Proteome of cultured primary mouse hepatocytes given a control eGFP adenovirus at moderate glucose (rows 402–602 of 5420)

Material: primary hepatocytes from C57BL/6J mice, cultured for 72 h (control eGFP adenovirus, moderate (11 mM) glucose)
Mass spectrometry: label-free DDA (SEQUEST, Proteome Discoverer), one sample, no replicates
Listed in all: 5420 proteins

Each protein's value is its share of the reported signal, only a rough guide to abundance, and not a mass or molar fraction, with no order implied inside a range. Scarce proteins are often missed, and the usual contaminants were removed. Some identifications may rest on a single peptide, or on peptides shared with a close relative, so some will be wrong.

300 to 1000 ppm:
Gene	Description
Aadat	Kynurenine/alpha-aminoadipate aminotransferase, mitochondrial
Aars1	Alanine--tRNA ligase, cytoplasmic
Acad11	Acyl-CoA dehydrogenase family member 11
Acsm5	Acyl-coenzyme A synthetase ACSM5, mitochondrial
Aifm1	Apoptosis-inducing factor 1, mitochondrial
Akr7a2	Aflatoxin B1 aldehyde reductase member 2
Aldh1a7	Aldehyde dehydrogenase, cytosolic 1
Aldh3a2	Aldehyde dehydrogenase
Aldh5a1	Succinate-semialdehyde dehydrogenase, mitochondrial
Amacr	Alpha-methylacyl-CoA racemase
Amt	Aminomethyltransferase, mitochondrial
Apoe	Apolipoprotein E
Arf3	ADP-ribosylation factor 3
Atox1	Copper transport protein ATOX1
Atp5mf	ATP synthase F(0) complex subunit f, mitochondrial
Bckdha	2-oxoisovalerate dehydrogenase subunit alpha
Carhsp1	Calcium-regulated heat stable protein 1
Cct2	T-complex protein 1 subunit beta
Cct4	T-complex protein 1 subunit delta
Cct7	T-complex protein 1 subunit eta
Ces3b	Carboxylesterase 3B
Cox5a	Cytochrome c oxidase subunit 5A, mitochondrial
Cpt1a	Carnitine O-palmitoyltransferase 1, liver isoform
Cs	Citrate synthase, mitochondrial
Cyp1a2	Cytochrome P450 1A2
Cyp2c50	Cytochrome P450 2C50
Cyp2c70	Cytochrome P450 2C70
Cyp2d22	Cytochrome P450
Ddost	Dolichyl-diphosphooligosaccharide--protein glycosyltransferase 48 kDa subunit
Ddx21	Nucleolar RNA helicase 2
Ddx5	Probable ATP-dependent RNA helicase DDX5
Dync1h1	Cytoplasmic dynein 1 heavy chain 1
Eci2	Enoyl-CoA delta isomerase 2
Efhd2	EF hand domain containing 2
Eif3a	Eukaryotic translation initiation factor 3 subunit A
Ethe1	Persulfide dioxygenase ETHE1, mitochondrial
Fdps	Farnesyl pyrophosphate synthase
Fga	Fibrinogen alpha chain
Flna	Filamin-A
Fmo1	Flavin-containing monooxygenase 1
Gcat	2-amino-3-ketobutyrate coenzyme A ligase, mitochondrial
Gclc	Glutamate--cysteine ligase catalytic subunit
Gpt2	Alanine aminotransferase 2
Gsta1	Glutathione S-transferase A1
Gstk1	Glutathione S-transferase kappa 1
Gstm3	Glutathione S-transferase Mu 3
Gstt1	Glutathione S-transferase theta-1
Gulo	L-gulonolactone oxidase
H6pd	GDH/6PGL endoplasmic bifunctional protein
Hdlbp	Vigilin
Hnrnpab	Heterogeneous nuclear ribonucleoprotein A/B
Hnrnpk	Heterogeneous nuclear ribonucleoprotein K
Hnrnpm	Heterogeneous nuclear ribonucleoprotein M
Hsd17b13	17-beta-hydroxysteroid dehydrogenase 13
Hsd3b5	NADPH-dependent 3-keto-steroid reductase Hsd3b5
Hyou1	Hypoxia up-regulated protein 1
Iars1	Isoleucine--tRNA ligase, cytoplasmic
Khk	Ketohexokinase
Lcp1	Plastin-2
Ldhd	Probable D-lactate dehydrogenase, mitochondrial
Lman1	Protein ERGIC-53
Mtch2	Mitochondrial carrier homolog 2
Nars1	Asparagine--tRNA ligase, cytoplasmic
Ndufa10	NADH dehydrogenase [ubiquinone] 1 alpha subcomplex subunit 10, mitochondrial
Ndufa4	Cytochrome c oxidase subunit NDUFA4
Pa2g4	Proliferation-associated protein 2G4
Pbld2	Phenazine biosynthesis-like domain-containing protein 2
Pcbp1	Poly(rC)-binding protein 1
Pccb	Propionyl-CoA carboxylase beta chain, mitochondrial
Pdlim5	PDZ and LIM domain protein 5
Pfas	Phosphoribosylformylglycinamidine synthase
Phyh	Phytanoyl-CoA dioxygenase, peroxisomal
Plin2	Perilipin-2
Prodh	Proline dehydrogenase 1, mitochondrial
Prpf8	Pre-mRNA-processing-splicing factor 8
Psma1	Proteasome subunit alpha type-1
Qdpr	Dihydropteridine reductase
Qprt	Nicotinate-nucleotide pyrophosphorylase [carboxylating]
Rab1a	small monomeric GTPase
Rhpn2	Rhophilin-2
Rpl10	Large ribosomal subunit protein uL16
Rpl14	Large ribosomal subunit protein eL14
Rpl18	Large ribosomal subunit protein eL18
Rpl18a	Large ribosomal subunit protein eL20
Rpl23	Large ribosomal subunit protein uL14
Rpl27	Large ribosomal subunit protein eL27
Rpl35a	Large ribosomal subunit protein eL33
Rpl36	Large ribosomal subunit protein eL36
Rpl9-ps6	Large ribosomal subunit protein uL6
Rplp2	Large ribosomal subunit protein P2
Rps13	Small ribosomal subunit protein uS15
Rps15	Small ribosomal subunit protein uS19
Rps18-ps6	Small ribosomal subunit protein uS13
Rps6	Small ribosomal subunit protein eS6
Sec23a	Protein transport protein Sec23A
Sephs2	Selenide, water dikinase 2
Slc25a1	Tricarboxylate transport protein, mitochondrial
Spr	Sepiapterin reductase
Sptbn2	Spectrin beta chain
Stip1	Stress-induced-phosphoprotein 1
Tubb2a	Tubulin beta-2A chain
Ugt1a6	UDP-glucuronosyltransferase 1A6
Ugt3a2	UDP-glucuronosyltransferase 3A2
Uqcrfs1	Cytochrome b-c1 complex subunit Rieske, mitochondrial
Uqcrq	Cytochrome b-c1 complex subunit 8
Vars1	Valine--tRNA ligase
Vcl	Vinculin
Vdac2	Non-selective voltage-gated ion channel VDAC2
Vwa8	von Willebrand factor A domain-containing protein 8

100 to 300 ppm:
Gene	Protein name
Abhd14b	Putative protein-lysine deacylase ABHD14B
Acad8	Isobutyryl-CoA dehydrogenase, mitochondrial
Agxt	Alanine--glyoxylate aminotransferase
Anxa4	Annexin A4
Ap2a2	AP-2 complex subunit alpha-2
Aspdh	Aspartate dehydrogenase domain-containing protein
Atp5f1d	ATP synthase F(1) complex subunit delta, mitochondrial
Atp5f1e	ATP synthase F(1) complex subunit epsilon, mitochondrial
Atp5mg	ATP synthase F(0) complex subunit g, mitochondrial
Cbr1	Carbonyl reductase [NADPH] 1
Cbs	Cystathionine beta-synthase
Cct6a	T-complex protein 1 subunit zeta
Cmpk1	UMP-CMP kinase
Cox5b-ps	Cytochrome c oxidase subunit 5B, mitochondrial
Cox7a2	Cytochrome c oxidase subunit 7A2, mitochondrial
Cryz	Quinone oxidoreductase
Ctsd	Cathepsin D
Ddx39b	Spliceosome RNA helicase Ddx39b
Decr2	Peroxisomal 2,4-dienoyl-CoA reductase [(3E)-enoyl-CoA-producing]
Dhrs1	Dehydrogenase/reductase SDR family member 1
Eef1b	Elongation factor 1-beta
Eef1d	Elongation factor 1-delta
Egfr	Epidermal growth factor receptor
Eif2s1	Eukaryotic translation initiation factor 2 subunit 1
Eif3c	Eukaryotic translation initiation factor 3 subunit C
Eif4g1	Eukaryotic translation initiation factor 4, gamma 1
Ero1a	ERO1-like protein alpha
Fdx1	Adrenodoxin, mitochondrial
Fgb	Fibrinogen beta chain
Fgg	Fibrinogen gamma chain
Gatd3	Glutamine amidotransferase-like class 1 domain-containing protein 3, mitochondrial
Gcn1	Stalled ribosome sensor GCN1
Glod4	Glyoxalase domain-containing protein 4
Gls2	Glutaminase liver isoform, mitochondrial
Gsr	Glutathione reductase, mitochondrial
Gsto1	Glutathione S-transferase omega-1
Hagh	Hydroxyacylglutathione hydrolase, mitochondrial
Hnrnpa1	Heterogeneous nuclear ribonucleoprotein A1
Hsd17b2	Estradiol 17-beta-dehydrogenase 2
Kpnb1	Importin subunit beta-1
Kyat3	Kynurenine--oxoglutarate transaminase 3
Kynu	Kynureninase
Lactb2	Endoribonuclease LACTB2
Mccc2	Methylcrotonoyl-CoA carboxylase beta chain, mitochondrial
Mettl26	Methyltransferase-like 26
Mif	Macrophage migration inhibitory factor
Mmut	Methylmalonyl-CoA mutase, mitochondrial
Mt1	Metallothionein-1
Mvp	Major vault protein
Mybbp1a	Myb-binding protein 1A
Myl12a	Myosin, light chain 12A, regulatory, non-sarcomeric
Nampt	Nicotinamide phosphoribosyltransferase
Ndufb9	NADH dehydrogenase [ubiquinone] 1 beta subcomplex subunit 9
Ndufs3	NADH dehydrogenase [ubiquinone] iron-sulfur protein 3, mitochondrial
Nedd4	E3 ubiquitin-protein ligase NEDD4
Nit1	Deaminated glutathione amidase
Nit2	Omega-amidase NIT2
Park7	Parkinson disease protein 7 homolog
Pcbd1	Pterin-4-alpha-carbinolamine dehydratase
Pdcd6ip	Programmed cell death 6-interacting protein
Pdia5	Protein disulfide-isomerase A5
Ppp2r1a	Serine/threonine-protein phosphatase 2A 65 kDa regulatory subunit A alpha isoform
Prep	Prolyl endopeptidase
Psmc3	26S proteasome regulatory subunit 6A
Psmd11	26S proteasome non-ATPase regulatory subunit 11
Psmd2	26S proteasome non-ATPase regulatory subunit 2
Psme1	Proteasome activator complex subunit 1
Ptbp1	Polypyrimidine tract-binding protein 1
Rab14	Ras-related protein Rab-14
Rpl21	Large ribosomal subunit protein eL21
Rpl23a	Large ribosomal subunit protein uL23
Rpl26	Large ribosomal subunit protein uL24
Rpl27a	Large ribosomal subunit protein uL15
Rpl30	Large ribosomal subunit protein eL30
Rpl38	Large ribosomal subunit protein eL38
Rpn2	Dolichyl-diphosphooligosaccharide--protein glycosyltransferase subunit 2
Rps14	Small ribosomal subunit protein uS11
Rps20	Small ribosomal subunit protein uS10
Sars1	Serine--tRNA ligase, cytoplasmic
Sec14l4	SEC14-like protein 4
Selenbp1	Methanethiol oxidase
Serpinb6a	Serpin B6
Shmt1	Serine hydroxymethyltransferase, cytosolic
Slc25a10	Mitochondrial dicarboxylate carrier
Suox	Sulfite oxidase, mitochondrial
Syncrip	Heterogeneous nuclear ribonucleoprotein Q
Tagln2	Transgelin-2
Tln1	Talin-1
Tubb5	Tubulin beta-5 chain
Tubb6	Tubulin beta-6 chain
Uqcr10	Cytochrome b-c1 complex subunit 9
Vdac3	Non-selective voltage-gated ion channel VDAC3